# Akkermansia muciniphila Pyridoxine 5'-phosphate synthase (pdxJ)

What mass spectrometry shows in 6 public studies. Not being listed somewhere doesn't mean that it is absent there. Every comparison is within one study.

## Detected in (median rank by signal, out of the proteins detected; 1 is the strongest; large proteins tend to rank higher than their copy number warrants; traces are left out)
  cultured cells [no. 600 of 1400 (5 studies, 270 to 980)]

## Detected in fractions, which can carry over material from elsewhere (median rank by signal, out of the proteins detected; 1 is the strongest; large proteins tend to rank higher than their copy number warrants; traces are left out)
  cultured cells, EV-free supernatant [no. 110 of 1000 (1 study)]

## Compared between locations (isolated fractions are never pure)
  secreted fractions of Akkermansia muciniphila culture medium | extracellular vesicles vs EV-free supernatant | 27× lower (n=3)